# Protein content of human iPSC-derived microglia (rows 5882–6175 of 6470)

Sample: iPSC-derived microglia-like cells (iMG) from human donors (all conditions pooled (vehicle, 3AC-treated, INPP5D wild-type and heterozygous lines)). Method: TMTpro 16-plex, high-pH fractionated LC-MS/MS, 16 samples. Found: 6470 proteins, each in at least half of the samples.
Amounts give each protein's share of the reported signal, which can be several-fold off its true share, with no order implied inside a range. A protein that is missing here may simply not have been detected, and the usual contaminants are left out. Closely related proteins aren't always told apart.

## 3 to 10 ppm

| symbol | accession | protein |
| --- | --- | --- |
| ABCB4 | P21439 | Phosphatidylcholine translocator ABCB4 |
| ABCD4 | O14678 | Lysosomal cobalamin transporter ABCD4 |
| ADCK2 | Q7Z695 | Uncharacterized aarF domain-containing protein kinase 2 |
| AGFG2 | O95081 | Arf-GAP domain and FG repeat-containing protein 2 |
| AK9 | Q5TCS8 | Adenylate kinase 9 |
| AKAP10 | O43572 | A-kinase anchor protein 10, mitochondrial |
| ALKBH1 | Q13686 | Nucleic acid dioxygenase ALKBH1 |
| AMBRA1 | A0A075B6T1 | Activating molecule in BECN1-regulated autophagy protein 1 |
| AMFR | Q9UKV5 | E3 ubiquitin-protein ligase AMFR |
| ANAPC13 | Q9BS18 | Anaphase-promoting complex subunit 13 |
| ANKH | Q9HCJ1 | Mineralization regulator ANKH |
| ANKRD26 | Q9UPS8 | Ankyrin repeat domain-containing protein 26 |
| ANKRD40 | Q6AI12 | Ankyrin repeat domain-containing protein 40 |
| ANKRD49 | Q8WVL7 | Ankyrin repeat domain-containing protein 49 |
| ANKRD52 | Q8NB46 | Serine/threonine-protein phosphatase 6 regulatory ankyrin repeat subunit C |
| APC | P25054 | Adenomatous polyposis coli protein |
| ARG1 | P05089 | Arginase-1 |
| ARHGAP10 | A1A4S6 | Rho GTPase-activating protein 10 |
| ATF6B | H0Y7D7 | Cyclic AMP-dependent transcription factor ATF-6 beta |
| ATG13 | O75143 | Autophagy-related protein 13 |
| ATG14 | Q6ZNE5 | Beclin 1-associated autophagy-related key regulator |
| ATP1A3 | A0A0A0MT26 | Sodium/potassium-transporting ATPase subunit alpha-3 |
| AZI2 | Q9H6S1 | 5-azacytidine-induced protein 2 |
| B4GALT7 | Q9UBV7 | Beta-1,4-galactosyltransferase 7 |
| BARD1 | A0AVN2 | BRCA1 associated RING domain 1 |
| BCL7A | Q4VC05 | B-cell CLL/lymphoma 7 protein family member A |
| BCL7B | F2Z3H6 | B-cell CLL/lymphoma 7 protein family member B |
| BLOC1S6 | H3BRA4 | Biogenesis of lysosome-related organelles complex 1 subunit 6 |
| BRAF | P15056 | Serine/threonine-protein kinase B-raf |
| BRD2 | A0A140T9E9 | Bromodomain-containing protein 2 |
| BTBD10 | B7Z503 | BTB (POZ) domain containing 10, isoform CRA_c |
| C12orf65 | F5H4X5 | Probable peptide chain release factor C12orf65, mitochondrial |
| C16orf54 | Q6UWD8 | Transmembrane protein C16orf54 |
| C17orf49 | F8W1H0 | Chromosome 17 open reading frame 49 |
| C3orf38 | Q5JPI3 | Uncharacterized protein C3orf38 |
| CAB39L | Q5TAW7 | Calcium-binding protein 39-like |
| CASK | O14936 | Peripheral plasma membrane protein CASK |
| CBLL1 | Q75N03 | E3 ubiquitin-protein ligase Hakai |
| CCDC167 | Q9P0B6 | Coiled-coil domain-containing protein 167 |
| CCDC32 | Q9BV29 | Coiled-coil domain-containing protein 32 |
| CCM2 | Q9BSQ5 | Cerebral cavernous malformations 2 protein |
| CCNB2 | O95067 | G2/mitotic-specific cyclin-B2 |
| CCP110 | O43303 | Centriolar coiled-coil protein of 110 kDa |
| CD83 | Q01151 | CD83 antigen |
| CD99 | P14209 | CD99 antigen |
| CDAN1 | Q8IWY9 | Codanin-1 |
| CDCA3 | J3KMY0 | Cell division cycle-associated protein 3 |
| CDCA8 | Q53HL2 | Borealin |
| CDK8 | P49336 | Cyclin-dependent kinase 8 |
| CENPH | B3KVZ3 | Centromere protein H |
| CENPI | Q92674 | Centromere protein I |
| CENPQ | Q7L2Z9 | Centromere protein Q |
| CEP290 | J3KNF5 | Centrosomal protein of 290 kDa |
| CEP44 | Q9C0F1 | Centrosomal protein of 44 kDa |
| CES2 | O00748 | Cocaine esterase |
| CGN | Q9P2M7 | Cingulin |
| CHAC2 | Q8WUX2 | Glutathione-specific gamma-glutamylcyclotransferase 2 |
| CHCHD4 | Q8N4Q1 | Mitochondrial intermembrane space import and assembly protein 40 |
| CHD9 | Q3L8U1 | Chromodomain-helicase-DNA-binding protein 9 |
| CIAO2B | Q9Y3D0 | Cytosolic iron-sulfur assembly component 2B |
| CKM | P06732 | Creatine kinase M-type |
| CNKSR2 | Q8WXI2 | Connector enhancer of kinase suppressor of ras 2 |
| CPD | O75976 | Carboxypeptidase D |
| CPNE2 | Q96FN4 | Copine-2 |
| CPS1 | P31327 | Carbamoyl-phosphate synthase [ammonia], mitochondrial |
| CROT | C9J3D7 | Peroxisomal carnitine O-octanoyltransferase |
| CRTC2 | Q53ET0 | CREB-regulated transcription coactivator 2 |
| CSGALNACT2 | A0A0S2Z5K4 | Hexosyltransferase |
| CSNK1E | P49674 | Casein kinase I isoform epsilon |
| CSRP2 | F8VW96 | Cysteine and glycine-rich protein 2 |
| CUEDC1 | Q9NWM3 | CUE domain-containing protein 1 |
| CUEDC2 | Q9H467 | CUE domain-containing protein 2 |
| DDX19B | H3BQK0 | ATP-dependent RNA helicase DDX19B |
| DDX26B | A0A1W2PPI5 | DEAD/H (Asp-Glu-Ala-Asp/His) box polypeptide 26B, isoform CRA_b |
| DEDD | B1AQP5 | Death effector domain containing, isoform CRA_b |
| DENND5A | Q6IQ26 | DENN domain-containing protein 5A |
| DGKD | Q16760 | Diacylglycerol kinase delta |
| DHX32 | Q7L7V1 | Putative pre-mRNA-splicing factor ATP-dependent RNA helicase DHX32 |
| DHX57 | Q6P158 | Putative ATP-dependent RNA helicase DHX57 |
| DIAPH3 | Q9NSV4 | Protein diaphanous homolog 3 |
| DLGAP5 | Q15398 | Disks large-associated protein 5 |
| DNAJA4 | Q8WW22 | DnaJ homolog subfamily A member 4 |
| DNAJC25 | Q9H1X3 | DnaJ homolog subfamily C member 25 |
| DRC1 | Q96MC2 | Dynein regulatory complex protein 1 |
| DSE | Q9UL01 | Dermatan-sulfate epimerase |
| DUSP22 | S4R3M1 | Dual-specificity protein phosphatase 22 |
| DVL2 | O14641 | Segment polarity protein dishevelled homolog DVL-2 |
| EDEM1 | Q92611 | ER degradation-enhancing alpha-mannosidase-like protein 1 |
| EEF1A2 | Q05639 | Elongation factor 1-alpha 2 |
| ELF2 | Q15723 | ETS-related transcription factor Elf-2 |
| ENAH | A0A0U1RRM6 | Protein enabled homolog |
| EPM2AIP1 | Q7L775 | EPM2A-interacting protein 1 |
| FAM120C | F8W881 | Constitutive coactivator of PPAR-gamma-like protein 2 |
| FAM234A | Q9H0X4 | Protein FAM234A |
| FBXL17 | Q9UF56 | F-box/LRR-repeat protein 17 |
| FBXO21 | O94952 | F-box only protein 21 |
| FCGR2B | P31994 | Low affinity immunoglobulin gamma Fc region receptor II-b |
| FCHO1 | M0QZI9 | F-BAR domain only protein 1 |
| FEM1B | Q9UK73 | Protein fem-1 homolog B |
| FERRY3 | Q9NQ89 | Ferry endosomal RAB5 effector complex subunit 3 |
| FKBP7 | Q9Y680 | Peptidyl-prolyl cis-trans isomerase FKBP7 |
| FRMD8 | Q9BZ67 | FERM domain-containing protein 8 |
| FUOM | A2VDF0 | Fucose mutarotase |
| GAB1 | B7Z3B9 | GRB2-associated-binding protein 1 |
| GAN | Q9H2C0 | Gigaxonin |
| GANC | Q8TET4 | Neutral alpha-glucosidase C |
| GDPGP1 | Q6ZNW5 | GDP-D-glucose phosphorylase 1 |
| GOLPH3L | Q9H4A5 | Golgi phosphoprotein 3-like |
| GORAB | Q5T7V8 | RAB6-interacting golgin |
| GPAM | Q9HCL2 | Glycerol-3-phosphate acyltransferase 1, mitochondrial |
| GPR107 | G5E994 | G protein-coupled receptor 107, isoform CRA_c |
| GPR180 | Q86V85 | Integral membrane protein GPR180 |
| GTPBP3 | Q969Y2 | 5-taurinomethyluridine-[tRNA] synthase subunit GTPB3, mitochondrial |
| GZF1 | Q9H116 | GDNF-inducible zinc finger protein 1 |
| HAUS1 | Q96CS2 | HAUS augmin-like complex subunit 1 |
| HDAC4 | P56524 | Histone deacetylase 4 |
| HFE | Q6B0J5 | HFE protein |
| HLCS | P50747 | Biotin--protein ligase |
| HSCB | Q8IWL3 | Iron-sulfur cluster co-chaperone protein HscB |
| HSP90AA2P | Q14568 | Heat shock protein HSP 90-alpha A2 |
| HSP90AB3P | Q58FF7 | Putative heat shock protein HSP 90-beta-3 |
| HTD2 | A0A087WTC8 | Hydroxyacyl-thioester dehydratase type 2, mitochondrial |
| IFNAR1 | P17181 | Interferon alpha/beta receptor 1 |
| IFT140 | Q96RY7 | Intraflagellar transport protein 140 homolog |
| IFT74 | Q96LB3 | Intraflagellar transport protein 74 homolog |
| IL6R | A0A087WTB5 | Interleukin-6 receptor subunit alpha |
| INO80B | Q9C086 | INO80 complex subunit B |
| JMJD6 | B2WTI3 | Bifunctional arginine demethylase and lysyl-hydroxylase JMJD6 |
| KANSL1 | A0A1W2PPV8 | KAT8 regulatory NSL complex subunit 1 |
| KANSL3 | A0A590UJ53 | KAT8 regulatory NSL complex subunit 3 |
| KAT6A | A0A3F2YNX6 | Histone acetyltransferase |
| KBTBD6 | Q86V97 | Kelch repeat and BTB domain-containing protein 6 |
| KCMF1 | Q9P0J7 | E3 ubiquitin-protein ligase KCMF1 |
| KHNYN | O15037 | Protein KHNYN |
| KIFC2 | Q96AC6 | Kinesin-like protein KIFC2 |
| KMT2A | Q03164 | Histone-lysine N-methyltransferase 2A |
| KMT2B | Q9UMN6 | Histone-lysine N-methyltransferase 2B |
| LAGE3 | Q14657 | EKC/KEOPS complex subunit LAGE3 |
| LAMC1 | P11047 | Laminin subunit gamma-1 |
| LGALS12 | Q96DT0 | Galectin-12 |
| LIN54 | Q6MZP7 | Protein lin-54 homolog |
| LRRC45 | Q96CN5 | Leucine-rich repeat-containing protein 45 |
| MAN2A2 | P49641 | Alpha-mannosidase 2x |
| MBD3 | K7EIE8 | Methyl-CpG binding domain protein 3, isoform CRA_b |
| MBNL3 | B1AKI6 | Muscleblind-like protein 3 |
| MCC | P23508 | Colorectal mutant cancer protein |
| MED19 | A0JLT2 | Mediator of RNA polymerase II transcription subunit 19 |
| MED22 | E7EN96 | Mediator of RNA polymerase II transcription subunit 22 |
| MED26 | O95402 | Mediator of RNA polymerase II transcription subunit 26 |
| MEF2A | Q02078 | Myocyte-specific enhancer factor 2A |
| METTL16 | Q86W50 | RNA N(6)-adenosine-methyltransferase METTL16 |
| METTL17 | Q9H7H0 | Ribosome assembly protein METTL17, mitochondrial |
| MIER3 | Q7Z3K6 | Mesoderm induction early response protein 3 |
| MMP24OS | A0A0U1RRL7 | Protein MMP24OS |
| MORF4L2 | A0A0A0MT59 | Mortality factor 4-like protein 2 |
| MRM2 | Q9UI43 | rRNA methyltransferase 2, mitochondrial |
| MSL3 | Q8N5Y2 | MSL complex subunit 3 |
| MT1X | P80297 | Metallothionein-1X |
| MTFR1 | H0YBZ4 | Mitochondrial fission regulator 1 |
| MTRF1 | O75570 | Peptide chain release factor 1, mitochondrial |
| NAA35 | Q5VZE5 | N-alpha-acetyltransferase 35, NatC auxiliary subunit |
| NAPB | A0A087WZQ7 | Beta-soluble NSF attachment protein |
| NEIL1 | Q96FI4 | Endonuclease 8-like 1 |
| NEK3 | A0A087WY58 | Serine/threonine-protein kinase Nek3 |
| NEPRO | Q6NW34 | Nucleolus and neural progenitor protein |
| NOB1 | Q9ULX3 | RNA-binding protein NOB1 |
| NR4A3 | Q92570 | Nuclear receptor subfamily 4 group A member 3 |
| NUDT12 | Q9BQG2 | NAD-capped RNA hydrolase NUDT12 |
| NUDT8 | Q8WV74 | Mitochondrial coenzyme A diphosphatase NUDT8 |
| OBI1 | Q5W0B1 | ORC ubiquitin ligase 1 |
| P2RX1 | P51575 | P2X purinoceptor 1 |
| PAK3 | O75914 | Serine/threonine-protein kinase PAK 3 |
| PAOX | Q6QHF9 | Peroxisomal N(1)-acetyl-spermine/spermidine oxidase |
| PCGF5 | Q86SE9 | Polycomb group RING finger protein 5 |
| PDE3B | Q13370 | cGMP-inhibited 3',5'-cyclic phosphodiesterase 3B |
| PEX6 | Q13608 | Peroxisomal ATPase PEX6 |
| PGGHG | Q32M88 | Protein-glucosylgalactosylhydroxylysine glucosidase |
| PGK2 | P07205 | Phosphoglycerate kinase 2 |
| PHF12 | Q96QT6 | PHD finger protein 12 |
| PLS1 | Q14651 | Plastin-1 |
| PLXNA1 | Q9UIW2 | Plexin-A1 |
| POC5 | Q8NA72 | Centrosomal protein POC5 |
| POLR3F | Q9H1D9 | DNA-directed RNA polymerase III subunit RPC6 |
| POTEKP | Q9BYX7 | Putative beta-actin-like protein 3 |
| POU2F1 | P14859 | POU domain, class 2, transcription factor 1 |
| PPP1R16A | Q96I34 | Protein phosphatase 1 regulatory subunit 16A |
| PPP3CC | P48454 | Serine/threonine-protein phosphatase 2B catalytic subunit gamma isoform |
| PPP4R3B | Q5MIZ7 | Serine/threonine-protein phosphatase 4 regulatory subunit 3B |
| PRKCE | Q02156 | Protein kinase C epsilon type |
| PROSER1 | Q86XN7 | Proline and serine-rich protein 1 |
| PTCD1 | O75127 | Pentatricopeptide repeat-containing protein 1, mitochondrial |
| PWWP3A | Q2TAK8 | PWWP domain-containing DNA repair factor 3A |
| R3HDM1 | Q15032 | R3H domain-containing protein 1 |
| R3HDM2 | B5MCG9 | R3H domain-containing protein 2 |
| RAB9B | Q9NP90 | Ras-related protein Rab-9B |
| RAD54L2 | Q9Y4B4 | Helicase ARIP4 |
| RAD9A | Q99638 | Cell cycle checkpoint control protein RAD9A |
| RANBP10 | Q6VN20 | Ran-binding protein 10 |
| RETREG2 | Q8NC44 | Reticulophagy regulator 2 |
| RFFL | Q8WZ73 | E3 ubiquitin-protein ligase rififylin |
| RINL | Q6ZS11 | Ras and Rab interactor-like protein |
| RIOK3 | O14730 | Serine/threonine-protein kinase RIO3 |
| RIPK2 | O43353 | Receptor-interacting serine/threonine-protein kinase 2 |
| RNF167 | Q9H6Y7 | E3 ubiquitin-protein ligase RNF167 |
| RNF181 | Q9P0P0 | E3 ubiquitin-protein ligase RNF181 |
| RRP15 | Q9Y3B9 | RRP15-like protein |
| RUSC1 | Q9BVN2 | AP-4 complex accessory subunit RUSC1 |
| SEMA6B | Q9H3T3 | Semaphorin-6B |
| SENP7 | Q9BQF6 | Sentrin-specific protease 7 |
| SERAC1 | A0A2R8YFH3 | Protein SERAC1 |
| SERINC1 | Q9NRX5 | Serine incorporator 1 |
| SESN2 | P58004 | Sestrin-2 |
| SH2D3C | Q8N5H7 | SH2 domain-containing protein 3C |
| SIN3B | O75182 | Paired amphipathic helix protein Sin3b |
| SIPA1L2 | Q9P2F8 | Signal-induced proliferation-associated 1-like protein 2 |
| SLC25A29 | Q8N8R3 | Mitochondrial basic amino acids transporter |
| SLC25A30 | Q5SVS4 | Kidney mitochondrial carrier protein 1 |
| SLC25A33 | Q9BSK2 | Solute carrier family 25 member 33 |
| SLC7A6 | H3BUR2 | Y+L amino acid transporter 2 |
| SMG7 | E9PD50 | Protein SMG7 |
| SOWAHC | Q53LP3 | Ankyrin repeat domain-containing protein SOWAHC |
| SREBF1 | P36956 | Sterol regulatory element-binding protein 1 |
| STAT5B | P51692 | Signal transducer and activator of transcription 5B |
| STK11 | K7EP59 | Serine/threonine-protein kinase STK11 |
| SUMO2 | P61956 | Small ubiquitin-related modifier 2 |
| SUMO4 | Q6EEV6 | Small ubiquitin-related modifier 4 |
| SYNPO | Q8N3V7 | Synaptopodin |
| SYT2 | Q8N9I0 | Synaptotagmin-2 |
| TAL1 | P17542 | T-cell acute lymphocytic leukemia protein 1 |
| TAPBPL | Q9BX59 | Tapasin-related protein |
| TBCEL | Q5QJ74 | Tubulin-specific chaperone cofactor E-like protein |
| TCHP | Q9BT92 | Trichoplein keratin filament-binding protein |
| TENT4B | Q8NDF8 | Terminal nucleotidyltransferase 4B |
| TET2 | E7EQS8 | Methylcytosine dioxygenase TET2 |
| TFB1M | Q8WVM0 | Dimethyladenosine transferase 1, mitochondrial |
| TFPT | P0C1Z6 | TCF3 fusion partner |
| TLK2 | J3QLK5 | Serine/threonine-protein kinase tousled-like 2 |
| TLN2 | Q9Y4G6 | Talin-2 |
| TLR4 | O00206 | Toll-like receptor 4 |
| TMEM143 | B4DMT0 | Transmembrane protein 143 |
| TMEM175 | D6RIZ2 | Endosomal/lysosomal potassium channel TMEM175 |
| TMEM51 | Q9NW97 | Transmembrane protein 51 |
| TMUB1 | Q9BVT8 | Transmembrane and ubiquitin-like domain-containing protein 1 |
| TNFAIP8L3 | A0A1B0GTK8 | Tumor necrosis factor alpha-induced protein 8-like protein 3 |
| TNIP2 | D6RGJ2 | TNFAIP3-interacting protein 2 |
| TNRC18 | H9KVB4 | Trinucleotide repeat-containing gene 18 protein |
| TNS1 | A0A087WWW7 | Tensin-1 |
| TOX2 | Q96NM4 | TOX high mobility group box family member 2 |
| TPK1 | Q9H3S4 | Thiamine pyrophosphokinase 1 |
| TPM2 | P07951 | Tropomyosin beta chain |
| TRAK1 | A0A087X0N0 | Trafficking kinesin-binding protein 1 |
| TRIM41 | Q8WV44 | E3 ubiquitin-protein ligase TRIM41 |
| TRIM58 | Q8NG06 | E3 ubiquitin-protein ligase TRIM58 |
| TRUB1 | Q8WWH5 | Pseudouridylate synthase TRUB1 |
| TRUB2 | O95900 | Pseudouridylate synthase TRUB2, mitochondrial |
| TSPYL5 | Q86VY4 | Testis-specific Y-encoded-like protein 5 |
| TSSC4 | Q9Y5U2 | U5 small nuclear ribonucleoprotein TSSC4 |
| TTC17 | Q96AE7 | Tetratricopeptide repeat protein 17 |
| TUBA8 | C9J2C0 | Tubulin alpha chain |
| TUBAL3 | A6NHL2 | Tubulin alpha chain-like 3 |
| TXNDC11 | Q6PKC3 | Thioredoxin domain-containing protein 11 |
| UBE2J1 | Q9Y385 | Ubiquitin-conjugating enzyme E2 J1 |
| UBE2L5 | A0A1B0GUS4 | Ubiquitin-conjugating enzyme E2 L5 |
| UBTD2 | Q8WUN7 | Ubiquitin domain-containing protein 2 |
| UCK2 | A0A2R8Y653 | Uridine-cytidine kinase 2 |
| USP28 | B4E3L3 | Ubiquitin carboxyl-terminal hydrolase |
| VARS2 | A0A0G2JL52 | Valine--tRNA ligase, mitochondrial |
| VEZF1 | J3QSH4 | Vascular endothelial zinc finger 1 |
| VMP1 | Q96GC9 | Vacuole membrane protein 1 |
| WDR13 | Q9H1Z4 | WD repeat-containing protein 13 |
| WDR74 | Q6RFH5 | WD repeat-containing protein 74 |
| YEATS2 | Q9ULM3 | YEATS domain-containing protein 2 |
| YIF1A | C9JST7 | Protein YIF1A |
| YPEL5 | P62699 | Protein yippee-like 5 |
| ZBTB14 | O43829 | Zinc finger and BTB domain-containing protein 14 |
| ZBTB21 | Q9ULJ3 | Zinc finger and BTB domain-containing protein 21 |
| ZBTB34 | Q8NCN2 | Zinc finger and BTB domain-containing protein 34 |
| ZBTB43 | O43298 | Zinc finger and BTB domain-containing protein 43 |
| ZBTB44 | H0YEM9 | Zinc finger and BTB domain-containing protein 44 |
| ZC3H11B | A0A494C0C4 | Zinc finger CCCH domain-containing protein 11B |
| ZDHHC18 | Q9NUE0 | Palmitoyltransferase ZDHHC18 |
| ZFAND2B | E7EV05 | AN1-type zinc finger protein 2B |
| ZMAT3 | Q9HA38 | Zinc finger matrin-type protein 3 |
| ZMYM1 | Q5SVZ7 | Zinc finger MYM-type protein 1 |
| ZNF106 | Q9H2Y7 | Zinc finger protein 106 |
| ZNF593 | O00488 | Zinc finger protein 593 |
| ZNF618 | Q5T7W0 | Zinc finger protein 618 |
| ZNF629 | Q9UEG4 | Zinc finger protein 629 |
| ZNF655 | C9JNK1 | Zinc finger protein 655 |
| ZNF689 | Q96CS4 | Zinc finger protein 689 |
| ZNF740 | Q8NDX6 | Zinc finger protein 740 |
| ZRSR2P1 | Q15695 | U2 small nuclear ribonucleoprotein auxiliary factor 35 kDa subunit-related protein 1 |
| ZSWIM8 | S4R410 | Zinc finger SWIM domain-containing protein 8 |
| ZYG11B | Q9C0D3 | Protein zyg-11 homolog B |